Title: Saccharomyces cerevisiae SPF1 – Endoplasmic reticulum transmembrane helix translocase

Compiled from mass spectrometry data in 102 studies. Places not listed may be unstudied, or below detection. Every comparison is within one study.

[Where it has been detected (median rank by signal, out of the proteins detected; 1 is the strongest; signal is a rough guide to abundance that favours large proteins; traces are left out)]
cultured cells; no. 550 of 3000 (82 studies, middle half 340 to 710)
meiotic cells; no. 700 of 2600 (1 study)
colonies; no. 740 of 2500 (1 study)

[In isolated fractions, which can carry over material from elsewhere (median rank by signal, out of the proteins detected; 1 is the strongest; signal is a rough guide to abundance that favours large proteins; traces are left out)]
cultured cells, ER membranes, Rtn1 immunoisolation; no. 4 of 1600 (1 study)
cultured cells, ER membranes, Elo3 immunoisolation; no. 5 of 2100 (1 study)
cultured cells, vacuolar membrane; no. 9 of 2600 (1 study)
cultured cells, carbonate-washed membranes; no. 28 of 2900 (1 study)
cultured cells, insoluble fraction; no. 140 of 3000 (2 studies, 100 to 170)
cultured cells, vacuoles; no. 100 of 1600 (4 studies, 80 to 180)
cultured cells, 6,000 g pellet; no. 170 of 4000 (1 study)
cultured cells, crude membranes; no. 160 of 3500 (1 study)
cultured cells, 3,000 g pellet; no. 240 of 3900 (1 study)
cultured cells, 1,000 g pellet; no. 250 of 3900 (1 study)
cultured cells, 12,000 g pellet; no. 250 of 3600 (1 study)
cultured cells, nucleus; no. 280 of 3400 (2 studies, 94 to 470)
cultured cells, mitochondria; no. 300 of 2800 (5 studies, 57 to 520)
cultured cells, ribosomes; no. 270 of 1900 (1 study)
cultured cells, chromatin; no. 410 of 4300 (2 studies, 380 to 430)
cultured cells, 24,000 g pellet; no. 580 of 3400 (1 study)
cultured cells, soluble fraction; no. 400 of 1500 (2 studies, 360 to 450)

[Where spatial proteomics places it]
endoplasmic reticulum; yeast cells

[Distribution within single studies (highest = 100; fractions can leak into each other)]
fractions of cultured cells: ER membranes, Rtn1 immunoisolation 100, carbonate-washed membranes 15, crude membranes 6, whole 3
fractions of cultured cells: 6,000 g pellet 100, 3,000 g pellet 94, 1,000 g pellet 80, 12,000 g pellet 50, down to 78,000 g pellet 1

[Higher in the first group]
tunicamycin (4 h) vs untreated, in wild-type Saccharomyces cerevisiae cells grown in SCD medium: 1.8× (n=4)
tunicamycin (4 h) vs untreated, in rpn4 deletion cells, in wild-type Saccharomyces cerevisiae cells grown in SCD medium: 1.5× (n=4)
10 mM 3-AT (15 min) vs untreated, monosome fraction, in sucrose gradient fractions of formaldehyde-crosslinked cytoplasmic extracts from Saccharomyces cerevisiae BY4741 cells: 6.2× (n=4)
tif51A-3 eIF5A mutant vs wild-type, both at 25°C, in Saccharomyces cerevisiae BY4741 cells grown in YPD: 1.5× (n=3)
2 ug/ml tunicamycin (3 h) vs untreated, in whole-cell homogenate of Saccharomyces cerevisiae (strain SSY122) cells grown in SCD medium: 1.7× (n=3)

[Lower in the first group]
37 °C for 30 min then recovery at 25 °C vs 25 °C, in soluble fraction of Saccharomyces cerevisiae cultures: 6.8× (n=3)
42 °C for 30 min then recovery at 25 °C vs 25 °C, in soluble fraction of Saccharomyces cerevisiae cultures: 7.6× (n=3)
desiccated and rehydrated soluble fraction vs total lysate, in clarified lysate of Saccharomyces cerevisiae BY4742 cells from log-phase culture: 9.8× (n=3)

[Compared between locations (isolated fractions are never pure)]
Elo3-isolated ER membranes vs whole cell lysate, in Saccharomyces cerevisiae cells expressing Elo3 bait grown in SCD complete medium: 28× higher (n=3)
Rtn1-isolated ER membranes vs whole cell lysate, in Saccharomyces cerevisiae cells expressing Rtn1 bait grown in SCD complete medium: 25× higher (n=3)